## PFK2 – ATP-dependent 6-phosphofructokinase subunit beta in Saccharomyces cerevisiae [P16862]

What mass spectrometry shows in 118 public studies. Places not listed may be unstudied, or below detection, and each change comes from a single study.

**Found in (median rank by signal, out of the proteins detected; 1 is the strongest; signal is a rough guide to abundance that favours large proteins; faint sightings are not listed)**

- cultured cells | #130 of 2800 (97 studies, middle half 91 to 200)
- meiotic cells | #200 of 2600 (1 study)
- colonies | #260 of 2500 (1 study)
- yeast bread (Triticum aestivum with Saccharomyces cerevisiae) | #520 of 1400 (1 study)

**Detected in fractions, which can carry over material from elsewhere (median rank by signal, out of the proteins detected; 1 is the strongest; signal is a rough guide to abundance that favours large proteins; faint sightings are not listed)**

- cultured cells, crude membranes | #74 of 3500 (1 study)
- cultured cells, insoluble fraction | #110 of 3000 (2 studies, 91 to 120)
- cultured cells, 78,000 g pellet | #110 of 2800 (1 study)
- cultured cells, 24,000 g pellet | #140 of 3400 (1 study)
- cultured cells, soluble fraction | #140 of 2200 (4 studies, 120 to 200)
- cultured cells, size-exclusion fraction 5 (high molecular weight) | #78 of 610 (1 study)
- cultured cells, monosome fraction F1 | #100 of 1000 (1 study)
- cultured cells, 12,000 g pellet | #200 of 3600 (1 study)
- cultured cells, polysome fraction F2 (disomes) | #100 of 920 (1 study)
- cultured cells, size-exclusion fraction 6 (high molecular weight) | #82 of 580 (1 study)
- cultured cells, ribosomes | #150 of 1900 (1 study)
- cultured cells, cytosol | #200 of 2600 (1 study)
- cultured cells, heavy polysome fraction F5 | #110 of 680 (1 study)
- cultured cells, polysome fraction F3 | #120 of 840 (1 study)
- cultured cells, chromatin | #280 of 4300 (2 studies, 280 to 290)
- cultured cells, polysome fraction F4 | #130 of 810 (1 study)
- cultured cells, nucleus | #330 of 3400 (2 studies, 250 to 410)
- cultured cells, 1,000 g pellet | #400 of 3900 (1 study)
- cultured cells, 6,000 g pellet | #410 of 4000 (1 study)
- cultured cells, 3,000 g pellet | #470 of 3900 (1 study)
- cultured cells, vacuoles | #280 of 1200 (3 studies, 260 to 380)
- cultured cells, mitochondria | #520 of 3500 (2 studies, 420 to 620)

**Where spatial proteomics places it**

- cytosol | yeast cells

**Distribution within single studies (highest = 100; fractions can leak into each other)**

- fractions of cultured cells: whole 100, crude membranes 59, carbonate-washed membranes 31, ER membranes, Rtn1 immunoisolation 20
- fractions of cultured cells: 100 kDa filter retentate 100, 30 kDa filter retentate 80, 50 kDa filter retentate 46
- fractions of cultured cells: 78,000 g pellet 100, 24,000 g pellet 52, cytosol 39, 12,000 g pellet 28, down to 6,000 g pellet 15

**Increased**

- chromatin fraction of alpha-factor G1-arrested Saccharomyces cerevisiae cells | Zeocin vs untreated, in wild-type cells | 1.4× (n=3)
- Saccharomyces cerevisiae cells | 42 °C for 60 min vs 25 °C, Hsf1-depleted Msn2/4-deleted cells | 1.6× (n=3)
- Saccharomyces cerevisiae cells | 37 °C for 60 min vs 25 °C, Hsf1-depleted Msn2/4-deleted cells | 2.1× (n=3)
- Saccharomyces cerevisiae cells | Hsf1 depletion with Msn2/Msn4 deletion vs wild type, at 37 °C for 60 min | 2× (n=3)
- mitochondria isolated from Saccharomyces cerevisiae YPH499 cells | 37 °C vs 23 °C in wild type | 1.6× (n=4)

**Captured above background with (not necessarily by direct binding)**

- anti-GFP pull-downs from Saccharomyces cerevisiae cells | GFP-Psf2 pull-down vs untagged control, S phase | 3.5× (n=3)
- FTP affinity purifications from Saccharomyces cerevisiae cells | wild-type uS5-FTP pull-down vs FTP alone | 22× (n=4)

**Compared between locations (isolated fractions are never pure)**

- high-speed sedimentation fractions of cross-linked lysate of Saccharomyces cerevisiae cells expressing Myc-tagged Tpk3 | pellet vs supernatant fraction, unstressed | 7.3× lower (n=3)
- Saccharomyces cerevisiae cells expressing Elo3 bait grown in SCD complete medium | Elo3-isolated ER membranes vs whole cell lysate | 4× lower (n=3)
- Saccharomyces cerevisiae cells expressing Rtn1 bait grown in SCD complete medium | Rtn1-isolated ER membranes vs whole cell lysate | 2.9× lower (n=3)

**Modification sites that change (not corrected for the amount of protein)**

- S160 phosphorylation (P16862): Saccharomyces cerevisiae cells grown in SD medium | 8 days of starvation vs exponential growth, both untreated | quantified only in day 8 untreated (n=3)
- S160 phosphorylation (P16862): Saccharomyces cerevisiae wild-type cells grown in synthetic dextrose complete medium | nitrogen starvation vs exponential growth, wild type | 1.7× higher (n=6)
- S163 phosphorylation (P16862): Saccharomyces cerevisiae cells grown in SD medium | 8 days of starvation vs exponential growth, both untreated | 64× higher (n=3)
- S163 phosphorylation (P16862): Saccharomyces cerevisiae BY4741 cells | starvation vs exponential growth | 18× higher (n=2)
- S166 phosphorylation (P16862): Saccharomyces cerevisiae cells grown in synthetic dextrose complete medium | rim15 deletion vs wild type, both treated with rapamycin for 1 h | 2.3× lower (n=3)
- S166 phosphorylation (P16862): Saccharomyces cerevisiae cells grown in synthetic dextrose complete medium | rapamycin for 1 h vs untreated, in npr1 deletion cells | 1.9× higher (n=3)
- S167 phosphorylation (P16862): Saccharomyces cerevisiae cells grown in synthetic dextrose complete medium | rapamycin for 1 h vs untreated, in npr1 deletion cells | 1.9× higher (n=3)
- S167 phosphorylation (P16862): Saccharomyces cerevisiae cells grown in SD medium | 8 days of starvation vs exponential growth, both untreated | 4× higher (n=3)
- S167 phosphorylation (P16862): Saccharomyces cerevisiae BY4741 cells | starvation vs exponential growth | 25× higher (n=2)
- S171 phosphorylation (P16862): Saccharomyces cerevisiae BY4741 cells | starvation vs exponential growth | 2.4× higher (n=2)
- S187 phosphorylation (P16862): Saccharomyces cerevisiae wild-type cells grown in synthetic dextrose complete medium | nitrogen starvation vs exponential growth, wild type | 1.5× lower (n=6)
- S42 phosphorylation (P16862): Saccharomyces cerevisiae BY4741 cells | starvation vs exponential growth | 2.9× higher (n=2)
- S828 and/or T830 phosphorylation (P16862): Saccharomyces cerevisiae wild-type cells grown in synthetic dextrose complete medium | nitrogen starvation vs exponential growth, wild type | 13× higher (n=6)
- T152 phosphorylation (P16862): Saccharomyces cerevisiae cells grown in SD medium | 8 days of starvation vs exponential growth, both untreated | quantified only in day 8 untreated (n=3)
- T184 phosphorylation (P16862): Saccharomyces cerevisiae cells grown in SD medium | 8 days of starvation vs exponential growth, both untreated | quantified only in day 8 untreated (n=3)
- T184 phosphorylation (P16862): Saccharomyces cerevisiae wild-type cells grown in synthetic dextrose complete medium | nitrogen starvation vs exponential growth, wild type | 1.7× lower (n=6)
- T184 phosphorylation (P16862): Saccharomyces cerevisiae BY4741 cells | starvation vs exponential growth | 2.6× lower (n=2)